== PROX1 chromatin immunoprecipitation versus IgG control in mouse liver at ZT7 ==

Mouse livers collected at ZT7 were crosslinked with formaldehyde, and chromatin was immunoprecipitated with an antibody against PROX1 or with control IgG. PROX1 is a homeodomain transcription factor that regulates hepatocyte metabolic genes, and this study found it binds the clock activator BMAL1. Proteins enriched over IgG are candidate PROX1 partners on liver chromatin.

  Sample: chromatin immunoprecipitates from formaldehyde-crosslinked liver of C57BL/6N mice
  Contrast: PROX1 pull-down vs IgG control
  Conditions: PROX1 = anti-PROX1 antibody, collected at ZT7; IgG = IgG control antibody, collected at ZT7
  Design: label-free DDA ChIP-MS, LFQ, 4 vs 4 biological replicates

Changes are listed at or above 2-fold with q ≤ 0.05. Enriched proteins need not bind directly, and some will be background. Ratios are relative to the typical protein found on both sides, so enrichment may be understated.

Of 2696 proteins tested, 43 were enriched.

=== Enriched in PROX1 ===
Prox1 (Prospero homeobox protein 1): 180×, 4/4 agree, q=7e-06; Hnf4a (Hepatocyte nuclear factor 4-alpha): 6.4×, 4/4 agree, q=0.001; Nr3c1 (Glucocorticoid receptor): 5.6×, 4/4 agree, q=0.007; Sumo2 (Small ubiquitin-related modifier 2): 5.2×, 4/4 agree, q=0.02; Gnl2 (Nucleolar GTP-binding protein 2): 5×, 2/2 agree, q=0.002; Sumo3 (Small ubiquitin-related modifier 3): 5×, 4/4 agree, q=5e-05; Ppara (Peroxisome proliferator-activated receptor alpha): 4.7×, 4/4 agree, q=0.0002; Gpi (Glucose-6-phosphate isomerase): 4.3×, 4/4 agree, q=7e-08; Sumo1 (Small ubiquitin-related modifier 1): 2.7×, 4/4 agree, q=0.003; Loxl4 (Lysyl oxidase homolog 4): 2.5×, 2/2 agree, q=0.04; Nfix (Nuclear factor 1): 2.5×, 4/4 agree, q=0.003; Nat8f1 (N-acetyltransferase 8 (GCN5-related) family member 1): 2.5×, 4/4 agree, q=0.002; Atxn2 (Ataxin-2): 2.5×, 4/4 agree, q=0.002; Gatad2b (Transcriptional repressor p66-beta): 2.4×, 4/4 agree, q=0.01; Trmu (Mitochondrial tRNA-specific 2-thiouridylase 1): 2.3×, 4/4 agree, q=0.008; Celf1 (CUGBP Elav-like family member 1): 2.3×, 4/4 agree, q=0.01; Nfia (Nuclear factor 1 A-type): 2.1×, 4/4 agree, q=0.02.

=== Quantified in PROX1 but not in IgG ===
Rbm12b1 (RNA-binding protein 12B-A): 4/4 replicates; Erc2 (ERC protein 2): 4/4 replicates; Diaph2 (Protein diaphanous homolog 2): 4/4 replicates; Lamb1 (Laminin subunit beta-1): 4/4 replicates; Cacnb1 (Voltage-dependent L-type calcium channel subunit beta-1): 4/4 replicates; Syne1 (Nesprin-1): 4/4 replicates; Mavs (Mitochondrial antiviral-signaling protein): 4/4 replicates; Chd8/Chd6/Chd9/… (Chromodomain-helicase-DNA-binding protein 8): 4/4 replicates; Rpl37 (Large ribosomal subunit protein eL37): 4/4 replicates; Casp3 (Caspase-3): 4/4 replicates; Sephs1 (Selenide, water dikinase 1): 4/4 replicates; Tpp1 (Tripeptidyl-peptidase 1): 4/4 replicates; Aarsd1 (Alanyl-tRNA editing protein Aarsd1): 4/4 replicates; Pgm5 (Phosphoglucomutase-like protein 5): 4/4 replicates; Dag1 (Dystroglycan 1): 4/4 replicates; Erbin (Erbin): 4/4 replicates; Stag1 (Cohesin subunit SA-1): 4/4 replicates; Get3 (ATPase GET3): 4/4 replicates; Nr1h4 (Bile acid receptor): 4/4 replicates; Ppl (Periplakin): 4/4 replicates; Tns2 (Tensin-2): 4/4 replicates; Sdf2l1 (Stromal cell-derived factor 2-like protein 1): 4/4 replicates; Mtss1 (Protein MTSS 1): 4/4 replicates; Hdhd3 (Haloacid dehalogenase-like hydrolase domain-containing protein 3): 4/4 replicates.
Vta1 (Vacuolar protein sorting-associated protein VTA1 homolog): 4/4 replicates; Exoc1 (Exocyst complex component 1): 4/4 replicates.

PROX1 is enriched well above all other proteins. Several liver nuclear receptors and transcription factors follow it, including HNF4A, PPARA, the glucocorticoid receptor, the bile acid receptor FXR and NFI factors, together with SUMO1-3, which fits a role for PROX1 as a coregulator of nuclear receptors.